# CLN3-HA interaction partners in human ARPE19 retinal pigment epithelial cells under prolonged starvation

ARPE19 cells with doxycycline-inducible, HA-tagged CLN3 were deprived of serum and glutamine before CLN3-associated proteins were isolated by anti-HA immunoprecipitation and compared with a control immunoprecipitation. CLN3 is a Golgi and lysosomal membrane protein whose loss causes Batten disease. Prolonged nutrient starvation drives autophagy and, later, the reformation of lysosomes from autolysosomes.

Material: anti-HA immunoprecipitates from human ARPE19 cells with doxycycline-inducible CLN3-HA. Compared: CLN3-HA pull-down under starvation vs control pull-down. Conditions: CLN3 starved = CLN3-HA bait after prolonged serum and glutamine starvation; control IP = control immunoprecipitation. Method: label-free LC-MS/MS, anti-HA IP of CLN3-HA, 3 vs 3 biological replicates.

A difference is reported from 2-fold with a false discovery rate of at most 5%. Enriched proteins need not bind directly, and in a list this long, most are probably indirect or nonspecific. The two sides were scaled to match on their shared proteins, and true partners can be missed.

Of 1118 proteins compared, 101 were enriched.

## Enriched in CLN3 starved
symbol	protein name	fold change	same direction in
PI4K2A	Phosphatidylinositol 4-kinase type 2-alpha	29x	3/3
WDFY1	WD repeat and FYVE domain-containing protein 1	17x	3/3
RAB7A	Ras-related protein Rab-7a	15x	3/3
LGALS3	Galectin-3	10x	3/3
RAB1A	Ras-related protein Rab-1A	9.7x	3/3
RAB11A/RAB11B	Ras-related protein Rab-11A	8.6x	3/3
TOM1	Target of Myb1 membrane trafficking protein	7.4x	3/3
SNX3	Sorting nexin-3	6.3x	3/3
RAP1B/RAP1BL	Ras-related protein Rap-1b	5.9x	3/3
ARHGAP1	Rho GTPase-activating protein 1	5.7x	3/3
SNX2	Sorting nexin-2	5.6x	3/3
RAC1/RAC3	Ras-related C3 botulinum toxin substrate 1	5.4x	3/3
GNG12	Guanine nucleotide-binding protein G(I)/G(S)/G(O) subunit gamma-12	5x	3/3
LGALS1	Galectin-1	5x	3/3
GNB2	Guanine nucleotide-binding protein G(I)/G(S)/G(T) subunit beta-2	4.9x	3/3
RAB1B/RAB1C	Ras-related protein Rab-1B	4.8x	3/3
MTAP	S-methyl-5'-thioadenosine phosphorylase	4.4x	3/3
GNB1	Guanine nucleotide-binding protein G(I)/G(S)/G(T) subunit beta-1	4.3x	3/3
NCEH1	Neutral cholesterol ester hydrolase 1	3.7x	3/3
ELOB	Elongin-B	3.6x	3/3
RRAS2	Ras-related protein R-Ras2	3.5x	3/3
UCHL1	Ubiquitin carboxyl-terminal hydrolase isozyme L1	3.4x	3/3
FAM91A1	Protein FAM91A1	3.3x	3/3
ATP1A1	Sodium/potassium-transporting ATPase subunit alpha-1	3.3x	3/3
SH3BGRL3	SH3 domain-binding glutamic acid-rich-like protein 3	3.2x	3/3
CALR	Calreticulin	3.1x	3/3
UBA1	Ubiquitin-like modifier-activating enzyme 1	3x	3/3
VAT1	Synaptic vesicle membrane protein VAT-1 homolog	2.9x	3/3
GDI2	Rab GDP dissociation inhibitor beta	2.9x	3/3
RHOC	Rho-related GTP-binding protein RhoC	2.7x	3/3
S100A6	Protein S100-A6	2.7x	3/3
ENO2/ENO3	Gamma-enolase	2.7x	3/3
CDC42	Cell division control protein 42 homolog	2.7x	3/3
LRP1	Prolow-density lipoprotein receptor-related protein 1	2.7x	3/3
RAB5B	Ras-related protein Rab-5B	2.7x	3/3
RAB5C	Ras-related protein Rab-5C	2.6x	3/3
UGDH	UDP-glucose 6-dehydrogenase	2.6x	3/3
S100A10	Protein S100-A10	2.5x	3/3
OAT	Ornithine aminotransferase, mitochondrial	2.5x	3/3
GNAI2	Guanine nucleotide-binding protein G(i) subunit alpha-2	2.5x	3/3
CCDC47	PAT complex subunit CCDC47	2.5x	3/3
GBE1	1,4-alpha-glucan-branching enzyme	2.5x	3/3
LDHA	L-lactate dehydrogenase A chain	2.5x	3/3
NHERF1	Na(+)/H(+) exchange regulatory cofactor NHE-RF1	2.5x	3/3
GNAS	Guanine nucleotide-binding protein G(s) subunit alpha isoforms XLas	2.4x	3/3
ACLY	ATP-citrate synthase	2.4x	3/3
VPS29	Vacuolar protein sorting-associated protein 29	2.4x	3/3
ELOC	Elongin-C	2.4x	3/3
ATP6V1B2	V-type proton ATPase subunit B, brain isoform	2.4x	3/3
ANXA6	Annexin A6	2.4x	3/3
APRT	Adenine phosphoribosyltransferase	2.4x	3/3
LRATD2	Protein LRATD2	2.4x	3/3
TPP1	Tripeptidyl-peptidase 1	2.3x	2/2
TKT	Transketolase	2.3x	3/3
ANXA3	Annexin A3	2.3x	3/3
ANXA5	Annexin A5	2.2x	3/3
ANXA1	Annexin A1	2.2x	3/3
PHGDH	D-3-phosphoglycerate dehydrogenase	2.1x	3/3
LDHB	L-lactate dehydrogenase B chain	2.1x	3/3
RPS17	Small ribosomal subunit protein eS17	2.1x	3/3
RPL19	Large ribosomal subunit protein eL19	2.1x	3/3
YWHAG	14-3-3 protein gamma	2.1x	3/3
TFRC	Transferrin receptor protein 1	2.1x	3/3
ALDH1A3	Retinaldehyde dehydrogenase 3	2.1x	3/3
ANXA2/ANXA2P2	Annexin A2	2.1x	3/3
PDIA3	Protein disulfide-isomerase A3	2x	3/3
PRDX1	Peroxiredoxin-1	2x	3/3

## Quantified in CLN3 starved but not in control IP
symbol	protein	replicates detected
CLN3	Battenin	3/3
TPD52L2	Tumor protein D54	3/3
RABAC1	Prenylated Rab acceptor protein 1	3/3
SCCPDH	Saccharopine dehydrogenase-like oxidoreductase	3/3
STX12	Syntaxin-12	3/3
VAMP3	Vesicle-associated membrane protein 3	3/3
STX7	Syntaxin-7	3/3
BAZ1B	Tyrosine-protein kinase BAZ1B	3/3
SH3GLB1	Endophilin-B1	3/3
CPD	Carboxypeptidase D	3/3
IGF2R	Cation-independent mannose-6-phosphate receptor	3/3
TPD52L1	Tumor protein D53	3/3
LGALS8	Galectin-8	3/3
SNX6	Sorting nexin-6	3/3
RTN4	Reticulon-4	3/3
PRKCSH	Glucosidase 2 subunit beta	3/3
COMT	Catechol O-methyltransferase	3/3
BLOC1S1	Biogenesis of lysosome-related organelles complex 1 subunit 1	3/3
SNAPIN	SNARE-associated protein Snapin	3/3
MTMR6	Phosphatidylinositol-3,5-bisphosphate 3-phosphatase MTMR6	3/3
BLOC1S3	Biogenesis of lysosome-related organelles complex 1 subunit 3	3/3
DTNBP1	Dysbindin	3/3
LDLR	Low-density lipoprotein receptor	3/3
TBC1D23	TBC1 domain family member 23	3/3
GNPDA1	Glucosamine-6-phosphate deaminase 1	3/3
BLOC1S5	Biogenesis of lysosome-related organelles complex 1 subunit 5	3/3
BLOC1S4	Biogenesis of lysosome-related organelles complex 1 subunit 4	3/3
SLC15A4	Solute carrier family 15 member 4	3/3
AP1M1	AP-1 complex subunit mu-1	3/3
TPD52	Tumor protein D52	3/3
LAMTOR4	Ragulator complex protein LAMTOR4	3/3
SNX7	Sorting nexin-7	3/3
CCDC50	Coiled-coil domain-containing protein 50	3/3
PITPNB	Phosphatidylinositol transfer protein beta isoform	3/3

PI4K2A, WDFY1 and RAB7A lead the list, alongside retromer-associated sorting nexins SNX2 and SNX3 and the endosomal SNAREs STX7, STX12 and VAMP3. The list also includes the mannose-6-phosphate receptor IGF2R, dysbindin (DTNBP1, a BLOC-1 subunit) and the Ragulator component LAMTOR4. These proteins point to CLN3 sitting at a junction of endosome-to-Golgi and lysosomal trafficking.